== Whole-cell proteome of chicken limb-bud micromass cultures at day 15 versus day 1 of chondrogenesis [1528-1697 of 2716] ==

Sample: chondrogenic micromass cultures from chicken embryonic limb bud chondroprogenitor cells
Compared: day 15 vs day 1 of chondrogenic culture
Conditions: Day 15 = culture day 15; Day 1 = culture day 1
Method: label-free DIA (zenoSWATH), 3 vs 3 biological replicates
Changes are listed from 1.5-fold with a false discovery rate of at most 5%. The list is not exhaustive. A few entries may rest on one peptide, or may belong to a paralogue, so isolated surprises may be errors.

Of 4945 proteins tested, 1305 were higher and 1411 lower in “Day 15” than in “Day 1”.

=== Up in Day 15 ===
DDHD1 (DDHD domain-containing protein): 2.3x; AS3MT (Methyltranfer_dom domain-containing protein): 2.3x; CALM1 (Uncharacterized protein): 2.3x; COPB2 (Coatomer subunit beta'): 2.3x; PITPNA (Uncharacterized protein): 2.3x; UBE2V2 (Ubiquitin-conjugating enzyme E2 variant 2): 2.3x; SLC2A1 (Solute carrier family 2, facilitated glucose transporter member 1): 2.3x; TMEM33 (Uncharacterized protein): 2.3x; ARRDC1 (Arrestin_C domain-containing protein): 2.3x; PBLD (Uncharacterized protein): 2.3x; CPNE1 (Uncharacterized protein): 2.3x; THOP1 (Peptidase_M3 domain-containing protein): 2.2x; SRP14 (Signal recognition particle 14 kDa protein): 2.2x; DERL2 (Derlin): 2.2x; cRac1B (small monomeric GTPase): 2.2x; ACBD3 (Uncharacterized protein): 2.2x; PRDX6 (Peroxiredoxin-6): 2.2x; MOSPD2 (Uncharacterized protein): 2.2x; SH3BGRL (SH3 domain-binding glutamic acid-rich-like protein): 2.2x; SLC25A1 (Uncharacterized protein): 2.2x; GPX7 (Glutathione peroxidase): 2.2x; DDHD2 (DDHD domain-containing protein): 2.2x; SEC61A1 (Plug_translocon domain-containing protein): 2.2x; ATP9B (Phospholipid-transporting ATPase): 2.2x; CAP2 (Adenylyl cyclase-associated protein): 2.2x; SLC30A9 (Solute carrier family 30 member 9): 2.2x; DSCR3 (Vacuolar protein sorting-associated protein 26C): 2.2x.
NUB1 (Uncharacterized protein): 2.2x; ZMPSTE24 (CAAX prenyl protease): 2.2x; FUNDC2 (Uncharacterized protein): 2.2x; CALCOCO2 (SKICH domain-containing protein): 2.2x; CASK (Uncharacterized protein): 2.2x; A4ZZ65 (Calpain): 2.2x; NR2C2AP (Uncharacterized protein): 2.2x; RABGAP1L (Rab GTPase-activating protein 1-like): 2.2x; STT3A (Dolichyl-diphosphooligosaccharide--protein glycotransferase): 2.2x; TM9SF4 (Transmembrane 9 superfamily member): 2.2x; ITSN1 (Uncharacterized protein): 2.2x; NEU2 (Exo-alpha-sialidase): 2.2x; Q90796 (Fibrillar collagen NC1 domain-containing protein): 2.2x; PAAF1 (Proteasomal ATPase-associated factor 1): 2.2x; HSD17B2 (Uncharacterized protein): 2.2x; LIMS1 (LIM domain-containing protein): 2.2x; ACADL (Long-chain specific acyl-CoA dehydrogenase, mitochondrial): 2.2x; PPCS (Uncharacterized protein): 2.2x; SRP9 (Signal recognition particle 9 kDa protein): 2.2x; GNB1 (WD_REPEATS_REGION domain-containing protein): 2.2x; BPGM (Phosphoglycerate mutase): 2.2x; RPL35 (60S ribosomal protein L35): 2.2x; ADCY1 (Adenylate cyclase type 1): 2.2x; SYNJ2BP (PDZ domain-containing protein): 2.2x; LMF2 (Lipase maturation factor): 2.2x; SOAT1 (O-acyltransferase): 2.2x; ADAMTSL2 (PLAC domain-containing protein): 2.2x.
AKR1D1 (Aldo_ket_red domain-containing protein): 2.2x; LOC107056877 (AB hydrolase-1 domain-containing protein): 2.2x; PACSIN2 (Protein kinase C and casein kinase substrate in neurons protein 2): 2.2x; ME3 (Malic enzyme): 2.2x; OSBPL3 (Oxysterol-binding protein): 2.2x; ANXA7 (Annexin): 2.2x; C8H1orf27 (Protein odr-4 homolog): 2.2x; C2H18ORF8 (Mic1 domain-containing protein): 2.2x; PHYH (Uncharacterized protein): 2.2x; MOB2 (Uncharacterized protein): 2.2x; BAG1 (BAG family molecular chaperone regulator 1): 2.2x; GMPPB (NTP_transferase domain-containing protein): 2.2x; LOC107050992 (2Fe-2S ferredoxin-type domain-containing protein): 2.2x; TMEM53 (Uncharacterized protein): 2.2x; ERO1B (Uncharacterized protein): 2.2x; NAA16 (TPR_REGION domain-containing protein): 2.2x; PGK2 (Phosphoglycerate kinase): 2.2x; NAT8 (N-acetyltransferase domain-containing protein): 2.1x; CZH9orf64 (Queuosine salvage protein): 2.1x; TXNRD3 (Thioredoxin-disulfide reductase): 2.1x; HSP90B1 (Endoplasmin): 2.1x; PARP4: 2.1x; PNPLA8 (PNPLA domain-containing protein): 2.1x; ITPR1 (Uncharacterized protein): 2.1x; CTSO (Pept_C1 domain-containing protein): 2.1x; cRac1A (small monomeric GTPase): 2.1x; GALNT2 (Polypeptide N-acetylgalactosaminyltransferase): 2.1x.
COPA (Coatomer subunit alpha): 2.1x; CRYZ (PKS_ER domain-containing protein): 2.1x; RCJMB04_10i19 (t-SNARE coiled-coil homology domain-containing protein): 2.1x; TMED5 (GOLD domain-containing protein): 2.1x.

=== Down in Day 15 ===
A0A3Q2U702 (Limb and CNS expressed 1 like): 2.1x; A0A1D5P033 (BTB domain-containing protein): 2.1x; MRPS35 (MRP-S28 domain-containing protein): 2.1x; RBM3 (RRM domain-containing protein): 2.1x; TRMT10C (Mitochondrial ribonuclease P protein 1): 2.1x; MYL12A (Uncharacterized protein): 2.1x; A0A1D5P000 (HEAT repeat-containing protein 1): 2.1x; PARVB (Uncharacterized protein): 2.1x; A0A3Q2UHD3 (Mitochondrial ribosomal protein L4): 2.1x; A0A3Q2TZR3 (Uncharacterized protein): 2.1x; MED14 (Mediator of RNA polymerase II transcription subunit 14): 2.1x; PARVA (Uncharacterized protein): 2.1x; ZC3H7A (Uncharacterized protein): 2.1x; ELAVL4 (ELAV-like protein): 2.1x; DDX41 (RNA helicase): 2.1x; NOL9 (CLP1_P domain-containing protein): 2.1x; AQR (Uncharacterized protein): 2.1x; GTF2F2 (General transcription factor IIF subunit 2): 2.1x; POC1A (WD_REPEATS_REGION domain-containing protein): 2.1x; PYM1 (Mago-bind domain-containing protein): 2.1x; AHCTF1 (Uncharacterized protein): 2.1x; PHLDB2 (PH domain-containing protein): 2.1x; GLRX3 (Uncharacterized protein): 2.1x; RUVBL1 (RuvB-like helicase): 2.1x; F1NNM3 (EEF1A lysine and N-terminal methyltransferase): 2.1x; TOMM34 (Uncharacterized protein): 2.1x; THOC1 (Death domain-containing protein): 2.1x; RRP7A (RRP7 domain-containing protein): 2.1x.
SRPK1 (Protein kinase domain-containing protein): 2.1x; RBM33 (RRM domain-containing protein): 2.1x; BCKDHA (2-oxoisovalerate dehydrogenase subunit alpha): 2.1x; DDX20 (RNA helicase): 2.1x; NOP56 (Nop domain-containing protein): 2.1x; DYNLT1 (Uncharacterized protein): 2.1x; HMOX2 (Heme oxygenase): 2.1x; MGME1 (PDDEXK_1 domain-containing protein): 2.1x; HSD17B7 (Uncharacterized protein): 2.1x; INTS8 (Uncharacterized protein): 2.1x; FAAH2 (Amidase domain-containing protein): 2.1x; Q71UZ3 (Casein kinase 1 alpha isoform): 2.1x; SPEN (Uncharacterized protein): 2.1x; CAPRIN1 (Cytoplasmic activation-proliferation-associated protein 1): 2.1x; ALDH4A1 (Multifunctional fusion protein): 2.1x; PARP1: 2.1x; TIMM10B (zf-Tim10_DDP domain-containing protein): 2.1x; SPTLC2 (Aminotran_1_2 domain-containing protein): 2.1x; TLN2 (Uncharacterized protein): 2.1x; SUPT6H (Transcription elongation factor spt6): 2.1x; OPA3 (Uncharacterized protein): 2.1x; GRK2 (G protein-coupled receptor kinase): 2.1x; MRPL43 (L51_S25_CI-B8 domain-containing protein): 2.1x; HDAC3 (Histone deacetylase 3): 2.1x; GLYR1 (Glyoxylate reductase 1 homolog): 2.1x; AAAS (WD_REPEATS_REGION domain-containing protein): 2.1x; STAU1 (Double-stranded RNA-binding protein Staufen homolog 2): 2.1x; PARN (Poly(A)-specific ribonuclease PARN): 2.1x.
GLTSCR2 (Ribosome biogenesis protein NOP53): 2.1x; SERF2 (4F5 domain-containing protein): 2.1x; PES1 (Pescadillo homolog): 2.1x; LSM14B (Uncharacterized protein): 2.1x; NDUFA12 (NADH dehydrogenase [ubiquinone] 1 alpha subcomplex subunit 12): 2.1x; CENPE (Kinesin motor domain-containing protein): 2.1x; TXNDC15 (Thioredoxin domain-containing protein): 2.1x; ERCC4 (ERCC4 domain-containing protein): 2.1x; NDUFS1 (NADH-ubiquinone oxidoreductase 75 kDa subunit, mitochondrial): 2.1x; RABGGTA (Geranylgeranyl transferase type-2 subunit alpha): 2.1x; DDX24 (RNA helicase): 2.1x; LAMC1 (Uncharacterized protein): 2.1x; LOC100859302 (TFIIS N-terminal domain-containing protein): 2.1x; DSTN (Actin-depolymerizing factor): 2x; HERC4 (HECT domain-containing protein): 2x; DDX23 (RNA helicase): 2x; TRAPPC3 (Trafficking protein particle complex subunit): 2x; SUPT4H1 (Spt4 domain-containing protein): 2x; NUP160 (Uncharacterized protein): 2x; WNT16 (Protein Wnt): 2x; CTBP2 (Uncharacterized protein): 2x; RSRC1 (Uncharacterized protein): 2x; ZNF638 (Uncharacterized protein): 2x; ANAPC2 (Anaphase-promoting complex subunit 2): 2x; FAU (40S ribosomal protein S30): 2x; MRPS18C (Uncharacterized protein): 2x; UBR7 (UBR-type domain-containing protein): 2x; TOP1 (DNA topoisomerase I): 2x.
EPHA2 (Receptor protein-tyrosine kinase): 2x.